ydjF – Phage shock protein A homolog, Bacillus subtilis [P54617]

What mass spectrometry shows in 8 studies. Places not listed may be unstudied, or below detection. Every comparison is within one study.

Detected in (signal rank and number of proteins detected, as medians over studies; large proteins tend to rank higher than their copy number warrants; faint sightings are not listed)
• cultured cells; #290 of 1700 (6 studies, 200 to 470)
• pellicle biofilm; #710 of 2500 (1 study)
• spores and germinating cells; #870 of 1500 (1 study)

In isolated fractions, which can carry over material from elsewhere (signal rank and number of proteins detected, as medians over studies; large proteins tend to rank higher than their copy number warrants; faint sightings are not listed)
• cultured cells, soluble fraction; #470 of 1700 (1 study)

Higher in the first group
• Bacillus subtilis strain 168 (KM0) cells grown in mineral salt medium; 75 g/L surfactin (10 min) vs untreated: 1.8× (n=3)
• Bacillus subtilis PY79 wild-type cells; 3% ethanol (60 min) vs untreated: 4× (n=3)
• Bacillus subtilis PY79 cells with clean deletion of rsbRA-rsbS and all other stressosome components; 3% ethanol (60 min) vs untreated, in stressosome deletion strain: 7.2× (n=3)
• Bacillus subtilis PY79 cells with stop codons in rsbRA and rsbS and deletion of other stressosome components; 3% ethanol (60 min) vs untreated, in rsbRA/rsbS stop-codon strain: 4.8× (n=3)
• pellicle biofilm of Bacillus subtilis NCIB 3610; 20 h vs 8 h of biofilm growth: 1.7× (n=3)

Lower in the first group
• Bacillus subtilis 168 cells grown in LB; ymcA deletion vs wild type, late exponential phase: 1.7× (n=4)